Vastus lateralis muscle proteins in long-term endurance-trained versus untrained women

Resting needle biopsies of the human vastus lateralis were compared between women with at least 15 years of regular endurance training and healthy women who had exercised less than twice a week over the same period. Samples were taken at least 72 hours after exercise, so the comparison reflects the long-term baseline state of the muscle.

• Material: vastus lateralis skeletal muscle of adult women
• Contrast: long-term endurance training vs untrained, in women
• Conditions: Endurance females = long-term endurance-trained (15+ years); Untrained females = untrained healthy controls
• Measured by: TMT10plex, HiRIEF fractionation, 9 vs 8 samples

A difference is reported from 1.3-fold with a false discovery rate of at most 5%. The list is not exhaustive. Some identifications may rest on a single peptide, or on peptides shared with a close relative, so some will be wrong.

Of 4256 proteins tested, 171 were higher and 10 lower in “Endurance females” than in “Untrained females”.

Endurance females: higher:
gene	name	factor	replicates agreeing
CKB	Creatine kinase B-type	2.1x	9/9
PRKAG2	protein kinase AMP-activated non-catalytic subunit gamma 2	2x	7/7
IGFN1	Immunoglobulin-like and fibronectin type III domain-containing protein 1	1.8x	9/9
BCKDHB	2-oxoisovalerate dehydrogenase subunit beta, mitochondrial	1.8x	9/9
C8orf82	UPF0598 protein C8orf82	1.8x	7/7
NUDT6	Nucleoside diphosphate-linked moiety X motif 6	1.7x	9/9
MT-CO3	Cytochrome c oxidase subunit 3	1.7x	7/7
COL3A1	Collagen alpha-1(III) chain	1.7x	8/9
NNT	NAD(P) transhydrogenase, mitochondrial	1.7x	9/9
BDH1	D-beta-hydroxybutyrate dehydrogenase, mitochondrial	1.7x	9/9
CKMT2	Creatine kinase S-type, mitochondrial	1.6x	9/9
NDUFB1	NADH dehydrogenase [ubiquinone] 1 beta subcomplex subunit 1	1.6x	9/9
GATD3	Glutamine amidotransferase-like class 1 domain-containing protein 3, mitochondrial	1.6x	9/9
ETFB	Electron transfer flavoprotein subunit beta	1.6x	9/9
MXD3	Max dimerization protein 3	1.6x	6/6
COX7A2	cytochrome c oxidase subunit 7A2	1.6x	9/9
COX7C	cytochrome c oxidase subunit 7C	1.6x	9/9
CYCS	cytochrome c, somatic	1.6x	9/9
MT-CO1	Cytochrome c oxidase subunit 1	1.6x	7/7
ETFA	Electron transfer flavoprotein subunit alpha, mitochondrial	1.6x	9/9
SUCLG2	Succinate--CoA ligase [GDP-forming] subunit beta, mitochondrial	1.6x	9/9
MYBPH	Myosin-binding protein H	1.6x	8/9
ATP5PF	ATP synthase peripheral stalk subunit F6, mitochondrial	1.6x	9/9
COX7B	cytochrome c oxidase subunit 7B	1.6x	9/9
COMTD1	catechol-O-methyltransferase domain containing 1	1.6x	8/9
GSTK1	Glutathione S-transferase kappa 1	1.6x	9/9
BCKDHA	2-oxoisovalerate dehydrogenase subunit alpha, mitochondrial	1.5x	9/9
MT-ND4	NADH-ubiquinone oxidoreductase chain 4	1.5x	9/9
NDUFA2	NADH dehydrogenase [ubiquinone] 1 alpha subcomplex subunit 2	1.5x	9/9
HSD17B8	(3R)-3-hydroxyacyl-CoA dehydrogenase	1.5x	9/9
NDUFA3	NADH dehydrogenase [ubiquinone] 1 alpha subcomplex subunit 3	1.5x	9/9
MT-ND2	NADH-ubiquinone oxidoreductase chain 2	1.5x	9/9
MTFP1	Mitochondrial fission process protein 1	1.5x	7/7
OGDH	oxoglutarate dehydrogenase	1.5x	9/9
ATP5MJ	ATP synthase F(0) complex subunit j, mitochondrial	1.5x	9/9
PPA2	Inorganic pyrophosphatase 2, mitochondrial	1.5x	9/9
COX6C	Cytochrome c oxidase subunit 6C	1.5x	9/9
TMEM120A	transmembrane protein 120A	1.5x	9/9
NDUFA11	NADH dehydrogenase [ubiquinone] 1 alpha subcomplex subunit 11	1.5x	9/9
HIBCH	3-hydroxyisobutyryl-CoA hydrolase, mitochondrial	1.5x	8/9
NDUFA7	NADH dehydrogenase [ubiquinone] 1 alpha subcomplex subunit 7	1.5x	9/9
ATP5MF-PTCD1	ATP5MF-PTCD1 readthrough	1.5x	9/9
DECR1	2,4-dienoyl-CoA reductase [(3E)-enoyl-CoA-producing], mitochondrial	1.5x	9/9
NDUFV2	NADH dehydrogenase [ubiquinone] flavoprotein 2, mitochondrial	1.5x	9/9
PPIF	Peptidyl-prolyl cis-trans isomerase F, mitochondrial	1.5x	9/9
ATP5MK	ATP synthase F(0) complex subunit k, mitochondrial	1.5x	9/9
GOT2	Aspartate aminotransferase, mitochondrial	1.5x	9/9
NDUFA9	NADH dehydrogenase [ubiquinone] 1 alpha subcomplex subunit 9, mitochondrial	1.5x	9/9
HAX1	HCLS1-associated protein X-1	1.5x	9/9
NDUFA6	NADH dehydrogenase [ubiquinone] 1 alpha subcomplex subunit 6	1.5x	9/9
HIBADH	3-hydroxyisobutyrate dehydrogenase, mitochondrial	1.5x	9/9
LDHD	Probable D-lactate dehydrogenase, mitochondrial	1.5x	9/9
GCSH	glycine cleavage system protein H	1.5x	9/9
SLC25A4	ADP/ATP translocase 1	1.5x	8/9
ATP5ME	ATP synthase F(0) complex subunit e, mitochondrial	1.5x	9/9
MLYCD	Malonyl-CoA decarboxylase, mitochondrial	1.4x	9/9
MIF	Macrophage migration inhibitory factor	1.4x	7/7
NDUFA8	NADH dehydrogenase [ubiquinone] 1 alpha subcomplex subunit 8	1.4x	9/9
ATP5F1A	ATP synthase F(1) complex subunit alpha, mitochondrial	1.4x	9/9
TMEM126A	Transmembrane protein 126A	1.4x	9/9
COA6	Cytochrome c oxidase assembly factor 6 homolog	1.4x	9/9
PSAP	Prosaposin	1.4x	9/9
NDUFA10	NADH dehydrogenase [ubiquinone] 1 alpha subcomplex subunit 10, mitochondrial	1.4x	9/9
FAM210A	family with sequence similarity 210 member A	1.4x	9/9
EHHADH	Peroxisomal bifunctional enzyme	1.4x	6/6
CS	citrate synthase	1.4x	9/9
FAM136A	Protein FAM136A	1.4x	9/9
COX7A1	Cytochrome c oxidase subunit 7A1, mitochondrial	1.4x	9/9
ATP5PD	ATP synthase peripheral stalk subunit d, mitochondrial	1.4x	9/9
UQCRFS1	Cytochrome b-c1 complex subunit Rieske, mitochondrial	1.4x	9/9
NDUFS5	NADH dehydrogenase [ubiquinone] iron-sulfur protein 5	1.4x	9/9
PDK2	[Pyruvate dehydrogenase (acetyl-transferring)] kinase isozyme 2, mitochondrial	1.4x	9/9
ACOT13	Acyl-coenzyme A thioesterase 13	1.4x	9/9
SLC25A6	ADP/ATP translocase 3	1.4x	9/9
COX5A	Cytochrome c oxidase subunit 5A, mitochondrial	1.4x	9/9
MT-CO2	Cytochrome c oxidase subunit 2	1.4x	9/9
NDUFA12	NADH dehydrogenase [ubiquinone] 1 alpha subcomplex subunit 12	1.4x	9/9
SUCLG1	Succinate--CoA ligase [ADP/GDP-forming] subunit alpha, mitochondrial	1.4x	9/9
ACAA2	3-ketoacyl-CoA thiolase, mitochondrial	1.4x	9/9
ATP5F1D	ATP synthase F(1) complex subunit delta, mitochondrial	1.4x	9/9
FH	Fumarate hydratase, mitochondrial	1.4x	9/9
COX6B1	Cytochrome c oxidase subunit 6B1	1.4x	9/9
ACADSB	Short/branched chain specific acyl-CoA dehydrogenase, mitochondrial	1.4x	9/9
SOD2	Superoxide dismutase [Mn], mitochondrial	1.4x	9/9
GCDH	Glutaryl-CoA dehydrogenase, mitochondrial	1.4x	8/9
ETFDH	Electron transfer flavoprotein-ubiquinone oxidoreductase, mitochondrial	1.4x	9/9
AASS	Alpha-aminoadipic semialdehyde synthase, mitochondrial	1.4x	9/9
NDUFS4	NADH dehydrogenase [ubiquinone] iron-sulfur protein 4, mitochondrial	1.4x	9/9
NDUFB9	NADH:ubiquinone oxidoreductase subunit B9	1.4x	9/9
GRPEL1	GrpE protein homolog 1, mitochondrial	1.4x	9/9
NMNAT3	Nicotinamide/nicotinic acid mononucleotide adenylyltransferase 3	1.4x	9/9
LETM1	Mitochondrial proton/calcium exchanger protein	1.4x	9/9
NDUFB11	NADH dehydrogenase [ubiquinone] 1 beta subcomplex subunit 11, mitochondrial	1.4x	9/9
SLC25A11	Mitochondrial 2-oxoglutarate/malate carrier protein	1.4x	9/9
DHODH	Dihydroorotate dehydrogenase (quinone), mitochondrial	1.4x	9/9
SLC25A42	Mitochondrial coenzyme A transporter SLC25A42	1.4x	9/9
NDUFA5	NADH dehydrogenase [ubiquinone] 1 alpha subcomplex subunit 5	1.4x	9/9
GLRX2	Glutaredoxin-2, mitochondrial	1.4x	7/7
ATP5PB	ATP synthase peripheral stalk subunit b, mitochondrial	1.4x	9/9
COX5B	Cytochrome c oxidase subunit 5B, mitochondrial	1.4x	9/9
MRPL3	mitochondrial ribosomal protein L3	1.4x	9/9
MT-CYB	Cytochrome b	1.4x	8/9
MRPL57	Large ribosomal subunit protein mL63	1.4x	7/7
FAM162A	family with sequence similarity 162 member A	1.4x	9/9
ACSS1	Acetyl-coenzyme A synthetase 2-like, mitochondrial	1.4x	9/9
ECI2	enoyl-CoA delta isomerase 2	1.4x	9/9
CMC2	COX assembly mitochondrial protein 2 homolog	1.4x	9/9
NDUFS6	NADH dehydrogenase [ubiquinone] iron-sulfur protein 6, mitochondrial	1.4x	9/9
SDHB	Succinate dehydrogenase [ubiquinone] iron-sulfur subunit, mitochondrial	1.4x	9/9
ATP5F1C	ATP synthase F(1) complex subunit gamma, mitochondrial	1.4x	9/9
ATP5MG	ATP synthase F(0) complex subunit g, mitochondrial	1.4x	9/9
ATP5F1B	ATP synthase F(1) complex subunit beta, mitochondrial	1.4x	9/9
MRPS14	Small ribosomal subunit protein uS14m	1.4x	8/9
SLC25A3	Solute carrier family 25 member 3	1.4x	8/9
CBR4	3-oxoacyl-[acyl-carrier-protein] reductase	1.4x	9/9
PTGES2	Prostaglandin E synthase 2	1.4x	9/9
MRPS22	mitochondrial ribosomal protein S22	1.4x	9/9
PRDX5	Peroxiredoxin-5, mitochondrial	1.4x	9/9
TIMM44	Mitochondrial import inner membrane translocase subunit TIM44	1.4x	9/9
NDUFAF6	NADH dehydrogenase (ubiquinone) complex I, assembly factor 6	1.4x	7/7
NDUFV3	NADH dehydrogenase [ubiquinone] flavoprotein 3, mitochondrial	1.4x	9/9
MRPL1	Large ribosomal subunit protein uL1m	1.4x	8/9
NDUFB4	NADH dehydrogenase [ubiquinone] 1 beta subcomplex subunit 4	1.4x	9/9
TMEM245	transmembrane protein 245	1.4x	9/9
SURF1	Surfeit locus protein 1	1.4x	9/9
NDUFB10	NADH dehydrogenase [ubiquinone] 1 beta subcomplex subunit 10	1.4x	9/9
NDUFS1	NADH-ubiquinone oxidoreductase 75 kDa subunit, mitochondrial	1.4x	9/9
SUCLA2	succinate-CoA ligase ADP-forming subunit beta	1.4x	9/9
ILVBL	2-hydroxyacyl-CoA lyase 2	1.4x	7/7
GPD1L	Glycerol-3-phosphate dehydrogenase 1-like protein	1.3x	9/9
NDUFAB1	Acyl carrier protein, mitochondrial	1.3x	9/9
PDHB	Pyruvate dehydrogenase E1 component subunit beta, mitochondrial	1.3x	9/9
GOT1	Aspartate aminotransferase, cytoplasmic	1.3x	9/9
TIMM8A	Mitochondrial import inner membrane translocase subunit Tim8 A	1.3x	9/9
BCAT2	Branched-chain-amino-acid aminotransferase, mitochondrial	1.3x	8/9
NDUFB5	NADH dehydrogenase [ubiquinone] 1 beta subcomplex subunit 5, mitochondrial	1.3x	9/9
SLC25A19	Mitochondrial thiamine pyrophosphate carrier	1.3x	9/9
HSD17B10	3-hydroxyacyl-CoA dehydrogenase type-2	1.3x	9/9
MRPL15	Large ribosomal subunit protein uL15m	1.3x	9/9
ISCU	iron-sulfur cluster assembly enzyme	1.3x	9/9
ACSL1	Long-chain-fatty-acid--CoA ligase 1	1.3x	9/9
MT-ND3	NADH-ubiquinone oxidoreductase chain 3	1.3x	9/9
ATP5PO	ATP synthase peripheral stalk subunit OSCP, mitochondrial	1.3x	9/9
NDUFB3	NADH dehydrogenase [ubiquinone] 1 beta subcomplex subunit 3	1.3x	9/9
MRPS35	Small ribosomal subunit protein mS35	1.3x	9/9
RDH13	Retinol dehydrogenase 13	1.3x	8/9
NDUFS2	NADH dehydrogenase [ubiquinone] iron-sulfur protein 2, mitochondrial	1.3x	9/9
NDUFS3	NADH dehydrogenase [ubiquinone] iron-sulfur protein 3, mitochondrial	1.3x	9/9
TUFM	Elongation factor Tu, mitochondrial	1.3x	9/9
CHCHD3	MICOS complex subunit MIC19	1.3x	9/9
RTN4IP1	NAD(P)H oxidoreductase RTN4IP1, mitochondrial	1.3x	8/9
CHCHD4	Mitochondrial intermembrane space import and assembly protein 40	1.3x	8/9
IDH3G	Isocitrate dehydrogenase [NAD] subunit gamma, mitochondrial	1.3x	9/9
ABCB7	Iron-sulfur clusters transporter ABCB7, mitochondrial	1.3x	9/9
ACO2	Aconitate hydratase, mitochondrial	1.3x	9/9
NDUFAF7	Protein arginine methyltransferase NDUFAF7, mitochondrial	1.3x	9/9
PTER	N-acetyltaurine hydrolase	1.3x	8/9
NDUFB6	NADH dehydrogenase [ubiquinone] 1 beta subcomplex subunit 6	1.3x	9/9
IBA57	Iron-sulfur cluster assembly factor IBA57, mitochondrial	1.3x	9/9
MDH2	Malate dehydrogenase, mitochondrial	1.3x	9/9
MRPL16	Large ribosomal subunit protein uL16m	1.3x	9/9
ECHS1	Enoyl-CoA hydratase, mitochondrial	1.3x	9/9
PFKFB2	6-phosphofructo-2-kinase/fructose-2,6-bisphosphatase 2	1.3x	8/9
IDH2	Isocitrate dehydrogenase [NADP], mitochondrial	1.3x	8/9
HINT2	Adenosine 5'-monophosphoramidase HINT2	1.3x	9/9
NFU1	NFU1 iron-sulfur cluster scaffold homolog, mitochondrial	1.3x	8/9
HDHD5	Haloacid dehalogenase-like hydrolase domain-containing 5	1.3x	9/9
CYC1	Cytochrome c1, heme protein, mitochondrial	1.3x	9/9
NDUFS7	NADH dehydrogenase [ubiquinone] iron-sulfur protein 7, mitochondrial	1.3x	9/9
COX4I1	Cytochrome c oxidase subunit 4 isoform 1, mitochondrial	1.3x	9/9
MPC2	mitochondrial pyruvate carrier 2	1.3x	9/9

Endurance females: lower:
gene	description	factor	replicates agreeing
TNNT3	troponin T3, fast skeletal type	2x	9/9
GLRX	Glutaredoxin-1	1.6x	9/9
PPP1R27	Protein phosphatase 1 regulatory subunit 27	1.5x	7/7
NFATC1	Nuclear factor of activated T-cells, cytoplasmic 1	1.4x	7/7
MYL7	myosin light chain 7	1.4x	9/9
TPPP3	Tubulin polymerization-promoting protein family member 3	1.4x	9/9
EFHD1	EF-hand domain-containing protein D1	1.4x	9/9
FHIP1A	FHF complex subunit HOOK-interacting protein 1A	1.4x	7/7
NCALD	Neurocalcin-delta	1.4x	9/9
GPC1	Glypican-1	1.3x	9/9

The higher proteins are largely mitochondrial. They include cytochrome c oxidase subunits, electron transfer flavoproteins, citrate synthase, mitochondrial creatine kinase and branched-chain keto acid dehydrogenase subunits. Fast troponin T3 and myosin light chain 7 are lower, consistent with a shift toward oxidative fibres.